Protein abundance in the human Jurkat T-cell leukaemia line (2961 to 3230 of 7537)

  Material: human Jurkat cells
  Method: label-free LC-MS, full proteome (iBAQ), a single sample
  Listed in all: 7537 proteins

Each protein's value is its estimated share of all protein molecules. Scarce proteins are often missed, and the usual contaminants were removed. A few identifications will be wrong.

2961. MLH1 (DNA mismatch repair protein Mlh1) [P40692] — 31 ppm
2962. TMEM38B (Trimeric intracellular cation channel type B) [Q9NVV0] — 31 ppm
2963. UBE2G2 (Ubiquitin-conjugating enzyme E2 G2) [P60604] — 31 ppm
2964. ZNF622 (Cytoplasmic 60S subunit biogenesis factor ZNF622) [Q969S3] — 31 ppm
2965. GPT2 (Alanine aminotransferase 2) [Q8TD30] — 31 ppm
2966. PPP4C (Serine/threonine-protein phosphatase 4 catalytic subunit) [P60510] — 31 ppm
2967. BDH1 (D-beta-hydroxybutyrate dehydrogenase, mitochondrial) [Q02338] — 31 ppm
2968. CRTC1 (CREB-regulated transcription coactivator 1) [Q6UUV9] — 31 ppm
2969. PHF10 (PHD finger protein 10) [Q8WUB8] — 31 ppm
2970. METTL14 (N(6)-adenosine-methyltransferase non-catalytic subunit METTL14) [Q9HCE5] — 31 ppm
2971. POLDIP2 (Polymerase delta-interacting protein 2) [Q9Y2S7] — 31 ppm
2972. RBM33 (RNA-binding protein 33) [Q96EV2] — 31 ppm
2973. MPLKIP (M-phase-specific PLK1-interacting protein) [Q8TAP9] — 31 ppm
2974. USP3 (Ubiquitin carboxyl-terminal hydrolase 3) [Q9Y6I4] — 31 ppm
2975. GOLGA2 (Golgin subfamily A member 2) [Q08379] — 31 ppm
2976. MRPS21 (Small ribosomal subunit protein bS21m) [P82921] — 31 ppm
2977. UBE2S (Ubiquitin-conjugating enzyme E2 S) [Q16763] — 31 ppm
2978. GEMIN4 (Gem-associated protein 4) [P57678] — 31 ppm
2979. TRIM4 (E3 ubiquitin-protein ligase TRIM4) [Q9C037] — 31 ppm
2980. HCCS (Holocytochrome c-type synthase) [P53701] — 31 ppm
2981. CUL4B (Cullin-4B) [Q13620] — 31 ppm
2982. SUPV3L1 (ATP-dependent RNA helicase SUPV3L1, mitochondrial) [Q8IYB8] — 31 ppm
2983. NUMA1 (Nuclear mitotic apparatus protein 1) [Q14980] — 31 ppm
2984. ARFGEF1 (Brefeldin A-inhibited guanine nucleotide-exchange protein 1) [Q9Y6D6] — 31 ppm
2985. TCF3 (Transcription factor E2-alpha) [P15923] — 31 ppm
2986. RPP30 (Ribonuclease P protein subunit p30) [P78346] — 31 ppm
2987. NOP53 (Ribosome biogenesis protein NOP53) [Q9NZM5] — 31 ppm
2988. DHX8 (ATP-dependent RNA helicase DHX8) [Q14562] — 31 ppm
2989. SLTM (SAFB-like transcription modulator) [Q9NWH9] — 30 ppm
2990. SLC1A3 (Excitatory amino acid transporter 1) [P43003] — 30 ppm
2991. RMDN1 (Regulator of microtubule dynamics protein 1) [Q96DB5] — 30 ppm
2992. TRAPPC2B/TRAPPC2 (Trafficking protein particle complex subunit 2B) [P0DI82] — 30 ppm
2993. PPM1H (Protein phosphatase 1H) [Q9ULR3] — 30 ppm
2994. DNAJC10 (DnaJ homolog subfamily C member 10) [Q8IXB1] — 30 ppm
2995. LRWD1 (Leucine-rich repeat and WD repeat-containing protein 1) [Q9UFC0] — 30 ppm
2996. QNG1 (Queuosine 5'-phosphate N-glycosylase/hydrolase) [Q5T6V5] — 30 ppm
2997. STRN (Striatin) [O43815] — 30 ppm
2998. AKAP8L (A-kinase anchor protein 8-like) [Q9ULX6] — 30 ppm
2999. NUP214 (Nuclear pore complex protein Nup214) [P35658] — 30 ppm
3000. POLR2G (DNA-directed RNA polymerase II subunit RPB7) [P62487] — 30 ppm
3001. PPP6R3 (Serine/threonine-protein phosphatase 6 regulatory subunit 3) [Q5H9R7] — 30 ppm
3002. POGZ (Pogo transposable element with ZNF domain) [Q7Z3K3] — 30 ppm
3003. TRAPPC12 (Trafficking protein particle complex subunit 12) [Q8WVT3] — 30 ppm
3004. VPS16 (Vacuolar protein sorting-associated protein 16 homolog) [Q9H269] — 30 ppm
3005. CRAT (Carnitine O-acetyltransferase) [P43155] — 30 ppm
3006. DCAKD (Dephospho-CoA kinase domain-containing protein) [Q8WVC6] — 30 ppm
3007. MAN2C1 (Alpha-mannosidase 2C1) [Q9NTJ4] — 30 ppm
3008. COX7A2 (Cytochrome c oxidase subunit 7A2, mitochondrial) [P14406] — 30 ppm
3009. MSMO1 (Methylsterol monooxygenase 1) [Q15800] — 30 ppm
3010. CD63 (CD63 antigen) [P08962] — 30 ppm
3011. CHD3 (Chromodomain-helicase-DNA-binding protein 3) [Q12873] — 30 ppm
3012. NUP205 (Nuclear pore complex protein Nup205) [Q92621] — 30 ppm
3013. STRN4 (Striatin-4) [Q9NRL3] — 30 ppm
3014. ACOX1 (Peroxisomal acyl-coenzyme A oxidase 1) [Q15067] — 30 ppm
3015. PYGL (Glycogen phosphorylase, liver form) [P06737] — 30 ppm
3016. SKIC3 (Superkiller complex protein 3) [Q6PGP7] — 30 ppm
3017. UBE2E1 (Ubiquitin-conjugating enzyme E2 E1) [P51965] — 30 ppm
3018. NBN (Nibrin) [O60934] — 30 ppm
3019. DPYD (Dihydropyrimidine dehydrogenase [NADP(+)]) [Q12882] — 30 ppm
3020. MIF4GD (MIF4G domain-containing protein) [A9UHW6] — 30 ppm
3021. RABL3 (Rab-like protein 3) [Q5HYI8] — 30 ppm
3022. ABHD17B (Alpha/beta hydrolase domain-containing protein 17B) [Q5VST6] — 30 ppm
3023. RCOR3 (REST corepressor 3) [Q9P2K3] — 30 ppm
3024. HLA-B (HLA class I histocompatibility antigen, B alpha chain) [P01889] — 30 ppm
3025. MAP2K4 (Dual specificity mitogen-activated protein kinase kinase 4) [P45985] — 30 ppm
3026. RPUSD2 (Pseudouridylate synthase RPUSD2) [Q8IZ73] — 30 ppm
3027. RPP14 (Ribonuclease P protein subunit p14) [O95059] — 30 ppm
3028. FNBP4 (Formin-binding protein 4) [Q8N3X1] — 30 ppm
3029. MYD88 (Myeloid differentiation primary response protein MyD88) [Q99836] — 30 ppm
3030. CCDC50 (Coiled-coil domain-containing protein 50) [Q8IVM0] — 30 ppm
3031. BOLA1 (BolA-like protein 1) [Q9Y3E2] — 30 ppm
3032. GTF2H3 (General transcription factor IIH subunit 3) [Q13889] — 30 ppm
3033. KPTN (KICSTOR complex protein kaptin) [Q9Y664] — 30 ppm
3034. MRTFB (Myocardin-related transcription factor B) [Q9ULH7] — 30 ppm
3035. KDM3B (Lysine-specific demethylase 3B) [Q7LBC6] — 30 ppm
3036. LARP4B (La-related protein 4B) [Q92615] — 30 ppm
3037. TPRKB (EKC/KEOPS complex subunit TPRKB) [Q9Y3C4] — 30 ppm
3038. MRPL21 (Large ribosomal subunit protein bL21m) [Q7Z2W9] — 30 ppm
3039. NOC2L (Nucleolar complex protein 2 homolog) [Q9Y3T9] — 30 ppm
3040. ATP5PF (ATP synthase peripheral stalk subunit F6, mitochondrial) [P18859] — 30 ppm
3041. SHTN1 (Shootin-1) [A0MZ66] — 30 ppm
3042. NIPA1 (Magnesium transporter NIPA1) [Q7RTP0] — 29 ppm
3043. GTF3C1 (General transcription factor 3C polypeptide 1) [Q12789] — 29 ppm
3044. SUGP1 (SURP and G-patch domain-containing protein 1) [Q8IWZ8] — 29 ppm
3045. NDUFB1 (NADH dehydrogenase [ubiquinone] 1 beta subcomplex subunit 1) [O75438] — 29 ppm
3046. MED29 (Mediator of RNA polymerase II transcription subunit 29) [Q9NX70] — 29 ppm
3047. NDC1 (Nucleoporin NDC1) [Q9BTX1] — 29 ppm
3048. NEDD4 (E3 ubiquitin-protein ligase NEDD4) [P46934] — 29 ppm
3049. MRPS30 (Large ribosomal subunit protein mL65) [Q9NP92] — 29 ppm
3050. PLCG2 (1-phosphatidylinositol 4,5-bisphosphate phosphodiesterase gamma-2) [P16885] — 29 ppm
3051. TMEM106B (Transmembrane protein 106B) [Q9NUM4] — 29 ppm
3052. RRP9 (U3 small nucleolar RNA-interacting protein 2) [O43818] — 29 ppm
3053. LEMD2 (LEM domain-containing protein 2) [Q8NC56] — 29 ppm
3054. VTI1A (Vesicle transport through interaction with t-SNAREs homolog 1A) [Q96AJ9] — 29 ppm
3055. ZNG1A/ZNG1C/ZNG1E/… (Zinc-regulated GTPase metalloprotein activator 1A) [Q9BRT8] — 29 ppm
3056. TFCP2 (Alpha-globin transcription factor CP2) [Q12800] — 29 ppm
3057. TRIAP1 (TP53-regulated inhibitor of apoptosis 1) [O43715] — 29 ppm
3058. PARVG (Gamma-parvin) [Q9HBI0] — 29 ppm
3059. DNAJC3 (DnaJ homolog subfamily C member 3) [Q13217] — 29 ppm
3060. COMMD5 (COMM domain-containing protein 5) [Q9GZQ3] — 29 ppm
3061. PXN (Paxillin) [P49023] — 29 ppm
3062. MKI67 (Proliferation marker protein Ki-67) [P46013] — 29 ppm
3063. DHX29 (ATP-dependent RNA helicase DHX29) [Q7Z478] — 29 ppm
3064. DDX20 (Probable ATP-dependent RNA helicase DDX20) [Q9UHI6] — 29 ppm
3065. GMEB2 (Glucocorticoid modulatory element-binding protein 2) [Q9UKD1] — 29 ppm
3066. TAF4 (Transcription initiation factor TFIID subunit 4) [O00268] — 29 ppm
3067. PIP4K2C (Phosphatidylinositol 5-phosphate 4-kinase type-2 gamma) [Q8TBX8] — 29 ppm
3068. PLEKHA1 (Pleckstrin homology domain-containing family A member 1) [Q9HB21] — 29 ppm
3069. RAD51AP1 (RAD51-associated protein 1) [Q96B01] — 29 ppm
3070. ASPSCR1 (Tether containing UBX domain for GLUT4) [Q9BZE9] — 29 ppm
3071. WDR3 (WD repeat-containing protein 3) [Q9UNX4] — 29 ppm
3072. TSC22D4 (TSC22 domain family protein 4) [Q9Y3Q8] — 29 ppm
3073. RRP8 (Ribosomal RNA-processing protein 8) [O43159] — 29 ppm
3074. TATDN1 (Deoxyribonuclease TATDN1) [Q6P1N9] — 29 ppm
3075. DPP9 (Dipeptidyl peptidase 9) [Q86TI2] — 29 ppm
3076. NRBF2 (Nuclear receptor-binding factor 2) [Q96F24] — 29 ppm
3077. TOE1 (Target of EGR1 protein 1) [Q96GM8] — 29 ppm
3078. METAP1 (Methionine aminopeptidase 1) [P53582] — 29 ppm
3079. BCS1L (Mitochondrial chaperone BCS1) [Q9Y276] — 29 ppm
3080. KCTD5 (BTB/POZ domain-containing protein KCTD5) [Q9NXV2] — 29 ppm
3081. PRP4K (Serine/threonine-protein kinase PRP4 homolog) [Q13523] — 29 ppm
3082. PTPN23 (Tyrosine-protein phosphatase non-receptor type 23) [Q9H3S7] — 29 ppm
3083. XRN1 (5'-3' exoribonuclease 1) [Q8IZH2] — 29 ppm
3084. AMPD3 (AMP deaminase 3) [Q01432] — 29 ppm
3085. WNK1 (Serine/threonine-protein kinase WNK1) [Q9H4A3] — 28 ppm
3086. ABCB7 (Iron-sulfur clusters transporter ABCB7, mitochondrial) [O75027] — 28 ppm
3087. GSE1 (Genetic suppressor element 1) [Q14687] — 28 ppm
3088. DIP2B (Disco-interacting protein 2 homolog B) [Q9P265] — 28 ppm
3089. CRNKL1 (Crooked neck-like protein 1) [Q9BZJ0] — 28 ppm
3090. WIPI2 (WD repeat domain phosphoinositide-interacting protein 2) [Q9Y4P8] — 28 ppm
3091. CCDC12 (Coiled-coil domain-containing protein 12) [Q8WUD4] — 28 ppm
3092. RBM34 (RNA-binding protein 34) [P42696] — 28 ppm
3093. SLC35B2 (Adenosine 3'-phospho 5'-phosphosulfate transporter 1) [Q8TB61] — 28 ppm
3094. THNSL1 (Threonine synthase-like 1) [Q8IYQ7] — 28 ppm
3095. SCYL2 (SCY1-like protein 2) [Q6P3W7] — 28 ppm
3096. IRAK4 (Interleukin-1 receptor-associated kinase 4) [Q9NWZ3] — 28 ppm
3097. RWDD1 (RWD domain-containing protein 1) [Q9H446] — 28 ppm
3098. AFG2B (ATPase family gene 2 protein homolog B) [Q9BVQ7] — 28 ppm
3099. LLGL1 (Lethal(2) giant larvae protein homolog 1) [Q15334] — 28 ppm
3100. HSP90AB2P (Putative heat shock protein HSP 90-beta 2) [Q58FF8] — 28 ppm
3101. GSN (Gelsolin) [P06396] — 28 ppm
3102. HARS2 (Histidine--tRNA ligase, mitochondrial) [P49590] — 28 ppm
3103. KNSTRN (Small kinetochore-associated protein) [Q9Y448] — 28 ppm
3104. EIF4EBP2 (Eukaryotic translation initiation factor 4E-binding protein 2) [Q13542] — 28 ppm
3105. SLC39A11 (Zinc transporter ZIP11) [Q8N1S5] — 28 ppm
3106. C1D (Nuclear nucleic acid-binding protein C1D) [Q13901] — 28 ppm
3107. SEPTIN3 (Neuronal-specific septin-3) [Q9UH03] — 28 ppm
3108. CIAO1 (Probable cytosolic iron-sulfur protein assembly protein CIAO1) [O76071] — 28 ppm
3109. NRAS (GTPase NRas) [P01111] — 28 ppm
3110. LGMN (Legumain) [Q99538] — 28 ppm
3111. RAB33A (Ras-related protein Rab-33A) [Q14088] — 28 ppm
3112. SLC38A1 (Sodium-coupled neutral amino acid symporter 1) [Q9H2H9] — 28 ppm
3113. PM20D2 (Xaa-Arg dipeptidase) [Q8IYS1] — 28 ppm
3114. GMFB (Glia maturation factor beta) [P60983] — 28 ppm
3115. ANAPC10 (Anaphase-promoting complex subunit 10) [Q9UM13] — 28 ppm
3116. GNG10 (Guanine nucleotide-binding protein G(I)/G(S)/G(O) subunit gamma-10) [P50151] — 28 ppm
3117. USP24 (Ubiquitin carboxyl-terminal hydrolase 24) [Q9UPU5] — 28 ppm
3118. SEPTIN5 (Septin-5) [Q99719] — 28 ppm
3119. CNPY3 (Protein canopy homolog 3) [Q9BT09] — 28 ppm
3120. RABGAP1L (Rab GTPase-activating protein 1-like) [Q5R372] — 28 ppm
3121. TADA1 (Transcriptional adapter 1) [Q96BN2] — 28 ppm
3122. KIN (DNA/RNA-binding protein KIN17) [O60870] — 28 ppm
3123. NCKAP1 (Nck-associated protein 1) [Q9Y2A7] — 28 ppm
3124. COG5 (Conserved oligomeric Golgi complex subunit 5) [Q9UP83] — 28 ppm
3125. PCM1 (Pericentriolar material 1 protein) [Q15154] — 28 ppm
3126. RIOK2 (Serine/threonine-protein kinase RIO2) [Q9BVS4] — 28 ppm
3127. CDK7 (Cyclin-dependent kinase 7) [P50613] — 28 ppm
3128. SBNO1 (Protein strawberry notch homolog 1) [A3KN83] — 28 ppm
3129. NCBP3 (Nuclear cap-binding protein subunit 3) [Q53F19] — 28 ppm
3130. DSN1 (Kinetochore-associated protein DSN1 homolog) [Q9H410] — 28 ppm
3131. MAPRE3 (Microtubule-associated protein RP/EB family member 3) [Q9UPY8] — 28 ppm
3132. MED4 (Mediator of RNA polymerase II transcription subunit 4) [Q9NPJ6] — 28 ppm
3133. MRPL39 (Large ribosomal subunit protein mL39) [Q9NYK5] — 27 ppm
3134. NDUFA7 (NADH dehydrogenase [ubiquinone] 1 alpha subcomplex subunit 7) [O95182] — 27 ppm
3135. PXK (PX domain-containing protein kinase-like protein) [Q7Z7A4] — 27 ppm
3136. VLDLR (Very low-density lipoprotein receptor) [P98155] — 27 ppm
3137. PMS2 (Mismatch repair endonuclease PMS2) [P54278] — 27 ppm
3138. DUSP12 (Dual specificity protein phosphatase 12) [Q9UNI6] — 27 ppm
3139. MRPL37 (Large ribosomal subunit protein mL37) [Q9BZE1] — 27 ppm
3140. FLOT2 (Flotillin-2) [Q14254] — 27 ppm
3141. INTS13 (Integrator complex subunit 13) [Q9NVM9] — 27 ppm
3142. VPS33A (Vacuolar protein sorting-associated protein 33A) [Q96AX1] — 27 ppm
3143. GFM1 (Elongation factor G, mitochondrial) [Q96RP9] — 27 ppm
3144. WDR26 (WD repeat-containing protein 26) [Q9H7D7] — 27 ppm
3145. COMMD2 (COMM domain-containing protein 2) [Q86X83] — 27 ppm
3146. S100A4 (Protein S100-A4) [P26447] — 27 ppm
3147. LAIR1 (Leukocyte-associated immunoglobulin-like receptor 1) [Q6GTX8] — 27 ppm
3148. KIF3A (Kinesin-like protein KIF3A) [Q9Y496] — 27 ppm
3149. RPRD2 (Regulation of nuclear pre-mRNA domain-containing protein 2) [Q5VT52] — 27 ppm
3150. CUSTOS (Protein CUSTOS) [Q96C57] — 27 ppm
3151. PLEC (Plectin) [Q15149] — 27 ppm
3152. PALS2 (Protein PALS2) [Q9NZW5] — 27 ppm
3153. COA3 (Cytochrome c oxidase assembly factor 3 homolog, mitochondrial) [Q9Y2R0] — 27 ppm
3154. SAAL1 (Protein SAAL1) [Q96ER3] — 27 ppm
3155. DVL2 (Segment polarity protein dishevelled homolog DVL-2) [O14641] — 27 ppm
3156. NDUFA10 (NADH dehydrogenase [ubiquinone] 1 alpha subcomplex subunit 10, mitochondrial) [O95299] — 27 ppm
3157. GLMN (Glomulin) [Q92990] — 27 ppm
3158. ERAP2 (Endoplasmic reticulum aminopeptidase 2) [Q6P179] — 27 ppm
3159. PML (Protein PML) [P29590] — 27 ppm
3160. OGT (UDP-N-acetylglucosamine--peptide N-acetylglucosaminyltransferase 110 kDa subunit) [O15294] — 27 ppm
3161. ATXN2 (Ataxin-2) [Q99700] — 27 ppm
3162. NEMF (Ribosome quality control complex subunit NEMF) [O60524] — 27 ppm
3163. ATP6AP1 (V-type proton ATPase subunit S1) [Q15904] — 27 ppm
3164. MBOAT7 (Membrane-bound acylglycerophosphatidylinositol O-acyltransferase MBOAT7) [Q96N66] — 27 ppm
3165. PSENEN (Gamma-secretase subunit PEN-2) [Q9NZ42] — 27 ppm
3166. COMMD10 (COMM domain-containing protein 10) [Q9Y6G5] — 27 ppm
3167. HIRIP3 (HIRA-interacting protein 3) [Q9BW71] — 27 ppm
3168. RRP15 (RRP15-like protein) [Q9Y3B9] — 27 ppm
3169. OPA3 (Optic atrophy 3 protein) [Q9H6K4] — 27 ppm
3170. B3GAT3 (Galactosylgalactosylxylosylprotein 3-beta-glucuronosyltransferase 3) [O94766] — 27 ppm
3171. SEC11C (Signal peptidase complex catalytic subunit SEC11C) [Q9BY50] — 27 ppm
3172. IGFBP2 (Insulin-like growth factor-binding protein 2) [P18065] — 27 ppm
3173. DDX51 (ATP-dependent RNA helicase DDX51) [Q8N8A6] — 27 ppm
3174. BCL2L13 (Bcl-2-like protein 13) [Q9BXK5] — 27 ppm
3175. SLC67A1 (Solute carrier family 67 member A1) [Q96BI1] — 27 ppm
3176. GCAT (2-amino-3-ketobutyrate coenzyme A ligase, mitochondrial) [O75600] — 27 ppm
3177. STAT2 (Signal transducer and activator of transcription 2) [P52630] — 27 ppm
3178. HEXIM1 (Protein HEXIM1) [O94992] — 26 ppm
3179. CYC1 (Cytochrome c1, heme protein, mitochondrial) [P08574] — 26 ppm
3180. CCNK (Cyclin-K) [O75909] — 26 ppm
3181. RIF1 (Telomere-associated protein RIF1) [Q5UIP0] — 26 ppm
3182. MCRIP2 (MAPK regulated corepressor interacting protein 2) [Q9BUT9] — 26 ppm
3183. TREX1 (Three-prime repair exonuclease 1) [Q9NSU2] — 26 ppm
3184. RUFY3 (Protein RUFY3) [Q7L099] — 26 ppm
3185. KIF15 (Kinesin-like protein KIF15) [Q9NS87] — 26 ppm
3186. EFHD1 (EF-hand domain-containing protein D1) [Q9BUP0] — 26 ppm
3187. CBX4 (E3 SUMO-protein ligase CBX4) [O00257] — 26 ppm
3188. CTDP1 (RNA polymerase II subunit A C-terminal domain phosphatase) [Q9Y5B0] — 26 ppm
3189. TRAPPC11 (Trafficking protein particle complex subunit 11) [Q7Z392] — 26 ppm
3190. APTX (Aprataxin) [Q7Z2E3] — 26 ppm
3191. ABCC1 (Multidrug resistance-associated protein 1) [P33527] — 26 ppm
3192. NUDT2 (Bis(5'-nucleosyl)-tetraphosphatase [asymmetrical]) [P50583] — 26 ppm
3193. INPP5K (Inositol polyphosphate 5-phosphatase K) [Q9BT40] — 26 ppm
3194. CEP170 (Centrosomal protein of 170 kDa) [Q5SW79] — 26 ppm
3195. VPS37A (Vacuolar protein sorting-associated protein 37A) [Q8NEZ2] — 26 ppm
3196. ATP6V0D1 (V-type proton ATPase subunit d 1) [P61421] — 26 ppm
3197. KMT2B (Histone-lysine N-methyltransferase 2B) [Q9UMN6] — 26 ppm
3198. RRP1 (Ribosomal RNA processing protein 1 homolog A) [P56182] — 26 ppm
3199. USE1 (Vesicle transport protein USE1) [Q9NZ43] — 26 ppm
3200. PRPF38A (Pre-mRNA-splicing factor 38A) [Q8NAV1] — 26 ppm
3201. RAB9A (Ras-related protein Rab-9A) [P51151] — 26 ppm
3202. FER (Tyrosine-protein kinase Fer) [P16591] — 26 ppm
3203. MLKL (Mixed lineage kinase domain-like protein) [Q8NB16] — 26 ppm
3204. RBMS1 (RNA-binding motif, single-stranded-interacting protein 1) [P29558] — 26 ppm
3205. RIOK1 (Serine/threonine-protein kinase RIO1) [Q9BRS2] — 26 ppm
3206. UTP3 (Something about silencing protein 10) [Q9NQZ2] — 26 ppm
3207. MBD2 (Methyl-CpG-binding domain protein 2) [Q9UBB5] — 26 ppm
3208. XPO4 (Exportin-4) [Q9C0E2] — 26 ppm
3209. MSTO1 (Protein misato homolog 1) [Q9BUK6] — 26 ppm
3210. STAMBPL1 (AMSH-like protease) [Q96FJ0] — 26 ppm
3211. POLA1 (DNA polymerase alpha catalytic subunit) [P09884] — 26 ppm
3212. SPTLC2 (Serine palmitoyltransferase 2) [O15270] — 26 ppm
3213. ORC3 (Origin recognition complex subunit 3) [Q9UBD5] — 26 ppm
3214. TRIP6 (Thyroid receptor-interacting protein 6) [Q15654] — 26 ppm
3215. BCL10 (B-cell lymphoma/leukemia 10) [O95999] — 26 ppm
3216. AGTRAP (Type-1 angiotensin II receptor-associated protein) [Q6RW13] — 26 ppm
3217. CERT1 (Ceramide transfer protein) [Q9Y5P4] — 26 ppm
3218. TMEM245 (Transmembrane protein 245) [Q9H330] — 26 ppm
3219. NFATC2 (Nuclear factor of activated T-cells, cytoplasmic 2) [Q13469] — 26 ppm
3220. SFSWAP (Splicing factor, suppressor of white-apricot homolog) [Q12872] — 26 ppm
3221. MEAF6 (Chromatin modification-related protein MEAF6) [Q9HAF1] — 26 ppm
3222. TSPAN14 (Tetraspanin-14) [Q8NG11] — 26 ppm
3223. FKBP15 (FK506-binding protein 15) [Q5T1M5] — 26 ppm
3224. ITGA5 (Integrin alpha-5) [P08648] — 26 ppm
3225. PEX11B (Peroxisomal membrane protein 11B) [O96011] — 26 ppm
3226. CIAO2A (Cytosolic iron-sulfur assembly component 2A) [Q9H5X1] — 26 ppm
3227. PGGT1B (Geranylgeranyl transferase type-1 subunit beta) [P53609] — 26 ppm
3228. TMEM256 (Transmembrane protein 256) [Q8N2U0] — 26 ppm
3229. GEMIN2 (Gem-associated protein 2) [O14893] — 26 ppm
3230. SUPT6H (Transcription elongation factor SPT6) [Q7KZ85] — 26 ppm